LHFPL tetraspan subfamily member 2 protein (LHFPL2), Homo sapiens [Q6ZUX7]

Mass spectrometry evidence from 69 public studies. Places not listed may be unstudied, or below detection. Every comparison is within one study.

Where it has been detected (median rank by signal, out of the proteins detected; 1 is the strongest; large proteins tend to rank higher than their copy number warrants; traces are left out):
blastocyst — rank 1300 of 5800 (1 study)
platelets — rank 1100 of 3300 (4 studies, 590 to 1400)
germinal vesicle oocytes — rank 2100 of 6000 (1 study)
2-cell embryo — rank 2200 of 6100 (1 study)
blood — rank 1900 of 3400 (1 study)
3D bone model — rank 2000 of 3300 (1 study)
iPSC-derived cardiomyocytes — rank 3100 of 8500 (2 studies, 2300 to 4000)
monocyte-derived macrophages — rank 2500 of 5000 (4 studies, 2200 to 3600)
blood platelets — rank 2200 of 3200 (3 studies, 980 to 2300)
A549-ACE2 cells — rank 2900 of 5700 (1 study)
A549-ACE2 cells (Homo sapiens with Severe acute respiratory syndrome-related coronavirus) — rank 2900 of 5700 (1 study)
thoracic aorta — rank 3300 of 6800 (1 study)
microglia — rank 3400 of 7200 (1 study)
synovial membrane — rank 3500 of 7000 (1 study)
liver endothelial cells — rank 3900 of 8400 (1 study)
neutrophils — rank 3200 of 5000 (1 study)
gingival fibroblasts (Homo sapiens with Human alphaherpesvirus 1) — rank 3300 of 5200 (1 study)
cardiac endothelial cells — rank 4200 of 8400 (1 study)
iPSC-derived cardiac cells — rank 3800 of 6800 (1 study)
kidney endothelial cells — rank 4300 of 8500 (1 study)
OV231 cells — rank 4000 of 7200 (1 study)
lung endothelial cells — rank 4500 of 8500 (1 study)
hepatic stellate cells — rank 3900 of 6400 (1 study)
A549-ACE2 cells (Homo sapiens with Severe acute respiratory syndrome coronavirus 2) — rank 3800 of 5700 (1 study)
aortic endothelial cells — rank 4700 of 8600 (1 study)
mesenchymal stem cells — rank 4200 of 6800 (1 study)
Hs 578T cells — rank 3900 of 5800 (1 study)
blood outgrowth endothelial cells — rank 4900 of 8300 (1 study)
mesangial cells — rank 4400 of 6800 (1 study)
IMR-90 cells — rank 4700 of 7500 (1 study)
liver sinusoidal endothelial cells — rank 4500 of 6800 (1 study)
induced pluripotent stem cells — rank 4300 of 6200 (1 study)
GAMG cells — rank 4700 of 7400 (1 study)
HUVEC — rank 5200 of 8900 (2 studies, 4800 to 5700)
brain endothelial cells — rank 5100 of 8500 (1 study)
embryonic stem cells — rank 4800 of 6900 (1 study)
lentoid bodies — rank 5400 of 8700 (1 study)
SUM159PT cells — rank 4900 of 7200 (1 study)
medulloblastoma — rank 5000 of 7200 (1 study)
A549 cells — rank 5600 of 8200 (1 study)
SK-MEL-28 cells — rank 7100 of 11000 (1 study)

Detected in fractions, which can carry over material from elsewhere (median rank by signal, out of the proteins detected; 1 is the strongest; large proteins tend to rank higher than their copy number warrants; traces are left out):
ARPE-19 cells, extracellular vesicles — rank 170 of 1700 (1 study)
ARPE-19 cells, early endosomes — rank 430 of 2600 (1 study)
neuroblastoma xenograft, plasma membrane — rank 580 of 4200 (1 study)
amniotic fluid, extracellular vesicles — rank 440 of 1900 (1 study)
vascular smooth muscle cells, extracellular vesicles — rank 630 of 3900 (1 study)
SK-N-AS cells, plasma membrane — rank 670 of 4400 (1 study)
blood plasma, extracellular vesicles — rank 500 of 2300 (2 studies, 500 to 510)
ARPE-19 cells, late endosomes — rank 550 of 2400 (1 study)
MCF10A cells, extracellular vesicles — rank 510 of 2100 (1 study)
NBL-S cells, plasma membrane — rank 1100 of 4800 (1 study)
SK-N-BE(2)-C cells, plasma membrane — rank 1300 of 4900 (1 study)
SH-SY5Y cells, plasma membrane — rank 1300 of 4600 (1 study)

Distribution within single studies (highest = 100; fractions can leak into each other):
BT-549 cells 100, SUM185PE cells 31, MDA-MB-231 cells 29, MDA-MB-468 cells 24, down to MDA-MB-453 cells 20
MN-60 cells 100, COG-LL-356h cells 57, COG-LL-394h cells 38, SUP-B15 cells 37, down to MOLT-13 cells 4

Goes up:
6 Gy irradiation (48 h) vs untreated, in PBRM1 knockout cells [human 1BR3-hTERT immortalized fibroblasts]: 1.7× (n=2)
gefitinib (48 h) vs untreated, both with control siRNA [human A431 epidermoid carcinoma cells]: 1.5× (n=3)
alpha variant SARS-CoV-2 (7 days) vs not infected [human Calu-3 lung adenocarcinoma cells]: 1.6× (n=3)
embryoid body differentiation vs undifferentiated stem cells [embryoid bodies differentiated from human HS980 embryonic stem cells vs human HS980 embryonic stem cells]: 1.4× (n=3)
AOX expression in COX6B1 knockout vs COX6B1 knockout [human HEK293 cells]: 1.7× (n=3)
HNF4A DNA-binding domain deletion vs wild type, at day 9 [hepatic progenitor cells (day 9 of differentiation) derived from human embryonic stem cells]: quantified only in Day 9 DBD mutant (n=4)
HNF4A SUMO consensus motif mutant (K365R, D367A) vs wild type, at day 9 [hepatic progenitor cells (day 9 of differentiation) derived from human embryonic stem cells]: quantified only in Day 9 SUMO mutant (n=4)
Torin2 (24 h) vs DMSO [human HMC3 microglial cells]: 2.3× (n=3)
RSL3 vs vehicle (DMSO) [human HT-1080 fibrosarcoma cells]: 1.8× (n=3)
serum starvation (0.01% FBS, 1 day) vs complete medium [proliferative early-passage human IMR90 lung fibroblasts]: 1.8× (n=3)
day 17 of differentiation vs day 0 [human induced pluripotent stem cells differentiated into keratinocytes in culture]: 1.6× (n=5)
day 4 of differentiation vs day 0 iPSCs [human Ff-I01 iPSCs differentiated into hepatocyte-like cells in 2D culture]: 2.3× (n=2)
day 7 of differentiation vs day 0 iPSCs [human Ff-I01 iPSCs differentiated into hepatocyte-like cells in 2D culture]: 4.4× (n=3)
day 9 of differentiation vs day 0 iPSCs [human Ff-I01 iPSCs differentiated into hepatocyte-like cells in 2D culture]: 3.4× (n=3)
day 11 of differentiation vs day 0 iPSCs [human Ff-I01 iPSCs differentiated into hepatocyte-like cells in 2D culture]: 2.9× (n=3)
day 13 of differentiation vs day 0 iPSCs [human Ff-I01 iPSCs differentiated into hepatocyte-like cells in 2D culture]: 3× (n=3)
pitavastatin (24 h) vs DMSO, in BRAF-inhibitor resistant cells [human K029A melanoma cells]: 1.7× (n=3)
chronic BRAF-inhibitor resistant vs parental, both DMSO-treated [human K029A melanoma cells]: 1.6× (n=3)
MYLIP knockdown vs non-targeting control [lysosomes isolated by Lyso-IP from human K562 CRISPRi cells (total lysosomal extract)]: 1.6× (n=3)
ATP6V1E1 knockdown vs non-targeting control [lysosomes isolated by Lyso-IP from human K562 CRISPRi cells (total lysosomal extract)]: 1.7× (n=3)
PLXNB2 siRNA knockdown vs control siRNA, both as clusters [human MDA-MB-231 breast cancer cells]: 1.6× (n=3)
EZH2 inhibitor vs DMSO [human OCI-Ly18 diffuse large B cell lymphoma cells]: 2.2× (n=4)
DOT1L inhibitor plus EZH2 inhibitor vs DMSO [human OCI-Ly18 diffuse large B cell lymphoma cells]: 2.1× (n=4)
EZH2 inhibitor vs DMSO [human OCI-Ly7 diffuse large B cell lymphoma cells]: 1.9× (n=4)
DOT1L inhibitor plus EZH2 inhibitor vs DMSO [human OCI-Ly8 diffuse large B cell lymphoma cells]: 1.8× (n=4)
rosiglitazone vs DMSO (8 days) [in vitro differentiated human SGBS adipocytes]: 1.5× (n=3)
10 µM TBBPA vs DMSO (8 days) [in vitro differentiated human SGBS adipocytes]: 2.4× (n=4)
EZH2 inhibitor vs DMSO [human SU-DHL-6 diffuse large B cell lymphoma cells]: 3.9× (n=4)
DOT1L inhibitor plus EZH2 inhibitor vs DMSO [human SU-DHL-6 diffuse large B cell lymphoma cells]: 5.2× (n=4)

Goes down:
DZNep vs vehicle, mock-infected [human A549-ACE2 cells]: 2× (n=4)
TGFB1 (10 ng/mL, 48 h) vs untreated [human HCCLM3 hepatocellular carcinoma cells]: 1.8× (n=3)
COX6B1 knockout vs wild type [human HEK293 cells]: 1.6× (n=3)
SDHA knockout vs control [human HEK293 cells]: 2.1× (n=3)
day 1 vs day 0 of neuronal differentiation [H9 human embryonic stem cells differentiating into induced neurons by NGN2 induction]: 2.2× (n=2)
day 2 vs day 0 of neuronal differentiation [H9 human embryonic stem cells differentiating into induced neurons by NGN2 induction]: 2.3× (n=2)
day 4 vs day 0 of neuronal differentiation [H9 human embryonic stem cells differentiating into induced neurons by NGN2 induction]: 3× (n=2)
day 6 vs day 0 of neuronal differentiation [H9 human embryonic stem cells differentiating into induced neurons by NGN2 induction]: 4.4× (n=2); this study has 3 more such comparisons
iPSC 201B7 vs parental dermal fibroblasts [human induced pluripotent stem cells 201B7 vs human dermal fibroblasts HDF1388 in culture]: 2× (n=3)
passage 0 vs day 17 of differentiation [human induced pluripotent stem cells differentiated into keratinocytes in culture]: quantified only in Day 17 (n=5)
pitavastatin plus GGPP vs pitavastatin alone, in BRAF-inhibitor resistant cells [human K029A melanoma cells]: 2.1× (n=3)

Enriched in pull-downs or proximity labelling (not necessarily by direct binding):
anti-PD-L1 proximity biotinylation pull-down vs IgG1 isotype control [streptavidin pull-downs of surface proximity-biotinylated proteins from human BLM melanoma cells]: 6.5× (n=3)
galectin-9 IP vs isotype IgG IP [anti-galectin-9 immunoprecipitates from human monocyte-derived dendritic cells vs anti-IgG isotype control immunoprecipitates from human monocyte-derived dendritic cells]: quantified only in Gal9 IP (n=3)

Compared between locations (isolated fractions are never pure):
P1 subpopulation vs unfractionated bulk sEVs [Homo sapiens cardiac progenitor cells extracellular vesicles]: 1.7× higher (n=4)
P2 subpopulation vs unfractionated bulk sEVs [Homo sapiens cardiac progenitor cells extracellular vesicles]: 2× higher (n=4)
P3 vs P2 subpopulation [small extracellular vesicles from human cardiac progenitor cell cultures, SEC-separated]: 3.6× lower (n=4)
nuclear vs cytoplasmic fraction, mock-infected [Homo sapiens foreskin fibroblasts]: 2.1× higher (n=3)